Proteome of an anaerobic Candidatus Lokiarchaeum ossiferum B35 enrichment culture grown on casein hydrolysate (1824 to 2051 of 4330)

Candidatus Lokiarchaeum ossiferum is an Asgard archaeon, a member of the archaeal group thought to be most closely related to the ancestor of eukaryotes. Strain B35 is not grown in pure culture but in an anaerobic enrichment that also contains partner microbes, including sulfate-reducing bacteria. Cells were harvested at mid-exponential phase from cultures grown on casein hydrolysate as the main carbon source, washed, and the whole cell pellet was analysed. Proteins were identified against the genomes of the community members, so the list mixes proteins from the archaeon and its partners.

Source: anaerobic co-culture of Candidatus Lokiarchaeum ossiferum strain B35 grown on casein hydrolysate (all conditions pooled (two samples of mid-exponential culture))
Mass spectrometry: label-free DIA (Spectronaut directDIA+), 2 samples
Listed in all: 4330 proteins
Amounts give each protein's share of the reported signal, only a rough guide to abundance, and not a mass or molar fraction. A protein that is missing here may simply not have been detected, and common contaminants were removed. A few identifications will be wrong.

gene_name,name,amount (ppm)
DGCBBPAI01021,hypothetical protein,53
GNAMCCOK00562,hypothetical protein,53
DGCBBPAI02095,hypothetical protein,53
GNAMCCOK02758,hypothetical protein,53
DGCBBPAI02050,hypothetical protein,53
GNAMCCOK02046,Photosystem I iron-sulfur center,53
GNAMCCOK04367,hypothetical protein,53
GNAMCCOK04584,hypothetical protein,53
GNAMCCOK04279,Ribose-phosphate pyrophosphokinase,53
GNAMCCOK02628,hypothetical protein,53
DGCBBPAI01663,Phosphoenolpyruvate-protein phosphotransferase,53
GNAMCCOK00693,hypothetical protein,53
GNAMCCOK04740,Aromatic-amino-acid aminotransferase 2,53
GNAMCCOK04745,hypothetical protein,53
DGCBBPAI03338,Cytochrome c-552,53
DGCBBPAI01443,hypothetical protein,53
GNAMCCOK04724,,53
DGCBBPAI03021,Thiamine-monophosphate kinase,52
DGCBBPAI01626,"Ditrans,polycis-undecaprenyl-diphosphate synthase ((2E,6E)-farnesyl-diphosphate specific)",52
GNAMCCOK03737,hypothetical protein,52
DGCBBPAI01584,UDP-N-acetylmuramoylalanine--D-glutamate ligase,52
GNAMCCOK01037,hypothetical protein,52
GNAMCCOK01134,Potassium-transporting ATPase ATP-binding subunit,52
GNAMCCOK01176,50S ribosomal protein L18Ae,52
GNAMCCOK04509,2-succinylbenzoate--CoA ligase,52
DGCBBPAI03009,hypothetical protein,52
GNAMCCOK04910,hypothetical protein,52
GNAMCCOK02519,hypothetical protein,52
DGCBBPAI02309,Ion-translocating oxidoreductase complex subunit B,52
GNAMCCOK04104,Glycerol kinase,52
GNAMCCOK00609,hypothetical protein,51
GNAMCCOK02611,Endonuclease MutS2,51
GNAMCCOK00747,Quinolinate synthase A,51
DGCBBPAI02054,High-affinity branched-chain amino acid transport ATP-binding protein LivF,51
GNAMCCOK02425,hypothetical protein,51
DGCBBPAI02949,4-hydroxy-3-methylbut-2-enyl diphosphate reductase,51
GNAMCCOK02064,hypothetical protein,51
GNAMCCOK01408,hypothetical protein,51
DGCBBPAI01473,hypothetical protein,51
DGCBBPAI01571,Histidinol-phosphatase,51
DGCBBPAI02724,Arginine transport ATP-binding protein ArtM,51
DGCBBPAI03339,hypothetical protein,51
GNAMCCOK03686,Ribonuclease J,51
GNAMCCOK03991,hypothetical protein,51
GNAMCCOK04066,hypothetical protein,51
DGCBBPAI01004,L-aspartate oxidase,51
DGCBBPAI01069,hypothetical protein,51
DGCBBPAI02691,Atrazine chlorohydrolase,51
DGCBBPAI01299,1-deoxy-D-xylulose-5-phosphate synthase,51
DGCBBPAI01450,hypothetical protein,50
GNAMCCOK01314,hypothetical protein,50
GNAMCCOK02159,hypothetical protein,50
DGCBBPAI00913,hypothetical protein,50
GNAMCCOK04996,hypothetical protein,50
DGCBBPAI00039,Low specificity L-threonine aldolase,50
DGCBBPAI00115,(R)-citramalate synthase,50
DGCBBPAI02925,hypothetical protein,50
GNAMCCOK03953,Acetylornithine/succinyldiaminopimelate aminotransferase,50
GNAMCCOK04552,Asparagine--tRNA ligase,50
DGCBBPAI01789,L-seryl-tRNA(Sec) selenium transferase,50
DGCBBPAI00297,Lipopolysaccharide assembly protein B,50
GNAMCCOK04205,hypothetical protein,50
GNAMCCOK05038,hypothetical protein,50
GNAMCCOK03915,hypothetical protein,50
GNAMCCOK01835,DNA topoisomerase 6 subunit B,50
DGCBBPAI01078,hypothetical protein,50
GNAMCCOK04275,D-inositol-3-phosphate glycosyltransferase,50
DGCBBPAI02759,Ribosomal RNA large subunit methyltransferase I,50
DGCBBPAI01447,Protein-glutamate methylesterase/protein-glutamine glutaminase 1,50
DGCBBPAI01609,hypothetical protein,50
GNAMCCOK03044,hypothetical protein,49
GNAMCCOK03841,hypothetical protein,49
GNAMCCOK02578,hypothetical protein,49
GNAMCCOK03674,N5-carboxyaminoimidazole ribonucleotide mutase,49
GNAMCCOK01445,hypothetical protein,49
BGHNGLKD01851,hypothetical protein,49
GNAMCCOK02500,Phenylalanine--tRNA ligase alpha subunit,49
GNAMCCOK04992,hypothetical protein,49
GNAMCCOK00573,hypothetical protein,49
DGCBBPAI03171,hypothetical protein,49
DGCBBPAI02855,hypothetical protein,49
DGCBBPAI01724,hypothetical protein,49
GNAMCCOK01709,hypothetical protein,49
DGCBBPAI03128,Isoaspartyl peptidase,49
GNAMCCOK01013,hypothetical protein,49
DGCBBPAI01596,hypothetical protein,49
GNAMCCOK01173,DNA-binding protein,48
GNAMCCOK04500,hypothetical protein,48
GNAMCCOK04543,hypothetical protein,48
GNAMCCOK01029,L-rhamnose 1-dehydrogenase (NADP(+)),48
GNAMCCOK04456,hypothetical protein,48
GNAMCCOK00742,Indolepyruvate oxidoreductase subunit IorA,48
GNAMCCOK04979,N(1)-aminopropylagmatine ureohydrolase,48
GNAMCCOK03751,Arginine--tRNA ligase,48
DGCBBPAI00475,Alanine racemase 1,48
GNAMCCOK02714,hypothetical protein,48
GNAMCCOK00302,Dihydrolipoyl dehydrogenase,48
GNAMCCOK02818,hypothetical protein,48
DGCBBPAI00138,Glutamyl-tRNA reductase,48
GNAMCCOK01645,hypothetical protein,48
GNAMCCOK00215,hypothetical protein,48
GNAMCCOK04281,Potassium-transporting ATPase ATP-binding subunit,48
DGCBBPAI00825,S-adenosylmethionine:tRNA ribosyltransferase-isomerase,48
GNAMCCOK03690,"Pyridinium-3,5-bisthiocarboxylic acid mononucleotide nickel insertion protein",48
GNAMCCOK00413,hypothetical protein,48
DGCBBPAI03156,Ferredoxin-type protein NapF,48
GNAMCCOK04384,Inositol 2-dehydrogenase/D-chiro-inositol 3-dehydrogenase,47
GNAMCCOK03985,hypothetical protein,47
DGCBBPAI03254,hypothetical protein,47
DGCBBPAI01954,Sensor histidine kinase RcsC,47
GNAMCCOK01533,hypothetical protein,47
GNAMCCOK01901,Putative snRNP Sm-like protein,47
GNAMCCOK03863,3-phenylpropionate-dihydrodiol/cinnamic acid-dihydrodiol dehydrogenase,47
GNAMCCOK01836,DNA topoisomerase 6 subunit A,47
GNAMCCOK04807,Homoserine O-acetyltransferase,47
GNAMCCOK00323,Hydroxyacylglutathione hydrolase,47
DGCBBPAI01222,hypothetical protein,47
GNAMCCOK03045,hypothetical protein,47
GNAMCCOK04715,hypothetical protein,47
GNAMCCOK03646,Phospho-N-acetylmuramoyl-pentapeptide-transferase,47
GNAMCCOK03741,hypothetical protein,47
DGCBBPAI01790,Folylpolyglutamate synthase,47
DGCBBPAI03292,UDP-N-acetylglucosamine 2-epimerase,47
DGCBBPAI00022,hypothetical protein,46
DGCBBPAI02599,Cytochrome c-type biogenesis protein CcmF,46
GNAMCCOK02791,hypothetical protein,46
GNAMCCOK00272,"2-succinyl-6-hydroxy-2,4-cyclohexadiene-1-carboxylate synthase",46
GNAMCCOK01976,Exosome complex component Csl4,46
GNAMCCOK01346,hypothetical protein,46
DGCBBPAI00370,hypothetical protein,46
GNAMCCOK02235,hypothetical protein,46
DGCBBPAI01456,3'-5' exoribonuclease YhaM,46
GNAMCCOK03216,Ion-translocating oxidoreductase complex subunit B,46
DGCBBPAI02130,hypothetical protein,46
DGCBBPAI00917,Type 3 secretion system secretin,46
GNAMCCOK04120,hypothetical protein,46
GNAMCCOK01193,UvrABC system protein A,46
DGCBBPAI00037,PhoH-like protein,46
DGCBBPAI01741,hypothetical protein,46
DGCBBPAI02831,Futalosine hydrolase,46
GNAMCCOK00426,hypothetical protein,45
DGCBBPAI01445,Chemotaxis protein methyltransferase 1,45
GNAMCCOK03558,hypothetical protein,45
GNAMCCOK04927,DNA replication and repair protein RecF,45
DGCBBPAI02787,hypothetical protein,45
DGCBBPAI02243,hypothetical protein,45
GNAMCCOK00337,hypothetical protein,45
GNAMCCOK04045,Flap endonuclease 1,45
DGCBBPAI03294,N-acylneuraminate cytidylyltransferase,45
GNAMCCOK03925,hypothetical protein,45
GNAMCCOK02001,hypothetical protein,45
DGCBBPAI02181,Acyl carrier protein,45
GNAMCCOK04463,hypothetical protein,45
DGCBBPAI00331,hypothetical protein,45
GNAMCCOK04405,Tubulin-like protein CetZ,45
DGCBBPAI02019,Thiosulfate sulfurtransferase GlpE,45
GNAMCCOK02579,hypothetical protein,45
GNAMCCOK02700,hypothetical protein,44
GNAMCCOK01840,Glutamine--fructose-6-phosphate aminotransferase [isomerizing],44
GNAMCCOK03672,"Ribose 1,5-bisphosphate isomerase",44
GNAMCCOK03405,hypothetical protein,44
GNAMCCOK03612,hypothetical protein,44
GNAMCCOK00163,N(4)-bis(aminopropyl)spermidine synthase,44
GNAMCCOK00723,hypothetical protein,44
GNAMCCOK02685,hypothetical protein,44
DGCBBPAI00648,L-serine dehydratase 1,44
DGCBBPAI01166,Sensor histidine kinase RcsC,44
GNAMCCOK04892,hypothetical protein,44
GNAMCCOK00840,hypothetical protein,44
GNAMCCOK00300,Ion-translocating oxidoreductase complex subunit B,44
GNAMCCOK04601,Phosphoribosylformylglycinamidine synthase subunit PurQ,44
GNAMCCOK02721,hypothetical protein,44
GNAMCCOK02767,GTP cyclohydrolase 1 type 2,44
GNAMCCOK01477,hypothetical protein,44
GNAMCCOK04953,hypothetical protein,44
GNAMCCOK00992,hypothetical protein,44
GNAMCCOK03303,hypothetical protein,44
DGCBBPAI01706,Methyl-accepting chemotaxis protein McpU,44
GNAMCCOK03712,hypothetical protein,44
DGCBBPAI01211,hypothetical protein,43
GNAMCCOK00802,hypothetical protein,43
DGCBBPAI02107,hypothetical protein,43
DGCBBPAI00490,Lipopolysaccharide core heptosyltransferase RfaQ,43
GNAMCCOK02684,hypothetical protein,43
DGCBBPAI02091,Shikimate kinase 1,43
DGCBBPAI02939,Flagellar biosynthesis protein FlhA,43
DGCBBPAI02796,Phosphate acetyltransferase,43
GNAMCCOK00329,hypothetical protein,43
GNAMCCOK04368,UDP-4-amino-4-deoxy-L-arabinose--oxoglutarate aminotransferase,43
GNAMCCOK04404,Fe/S biogenesis protein NfuA,43
DGCBBPAI02449,Secretin XcpQ,43
GNAMCCOK02136,putative ABC transporter ATP-binding protein,43
GNAMCCOK04620,hypothetical protein,43
DGCBBPAI03238,hypothetical protein,43
GNAMCCOK01442,hypothetical protein,43
DGCBBPAI02268,hypothetical protein,43
GNAMCCOK01821,hypothetical protein,43
GNAMCCOK00865,hypothetical protein,43
DGCBBPAI00577,hypothetical protein,43
GNAMCCOK04546,Triosephosphate isomerase,43
GNAMCCOK04595,hypothetical protein,43
GNAMCCOK03564,hypothetical protein,43
DGCBBPAI02657,Chorismate synthase,43
GNAMCCOK02757,hypothetical protein,43
DGCBBPAI00933,Lon protease,43
GNAMCCOK04572,Pyruvate kinase,43
GNAMCCOK00004,"Selenide, water dikinase",42
DGCBBPAI02627,Dephospho-CoA kinase,42
GNAMCCOK01727,3-hydroxypropionyl-coenzyme A synthetase,42
DGCBBPAI03097,Flavin-dependent thymidylate synthase,42
DGCBBPAI02496,Ferredoxin--NADP reductase,42
DGCBBPAI00602,Peroxide-responsive repressor PerR,42
GNAMCCOK02019,hypothetical protein,42
GNAMCCOK02483,hypothetical protein,42
GNAMCCOK03927,hypothetical protein,42
GNAMCCOK00652,hypothetical protein,42
GNAMCCOK02943,hypothetical protein,42
DGCBBPAI02386,hypothetical protein,42
DGCBBPAI02922,hypothetical protein,42
GNAMCCOK04133,hypothetical protein,42
GNAMCCOK01596,DNA polymerase 1,42
DGCBBPAI00163,hypothetical protein,42
GNAMCCOK02050,"H(2)/formate:CoB-CoM heterodisulfide,ferredoxin reductase subunit C1",42
DGCBBPAI00652,Exodeoxyribonuclease,42
DGCBBPAI00668,hypothetical protein,42
GNAMCCOK04844,hypothetical protein,42
GNAMCCOK02002,hypothetical protein,42
DGCBBPAI01382,hypothetical protein,42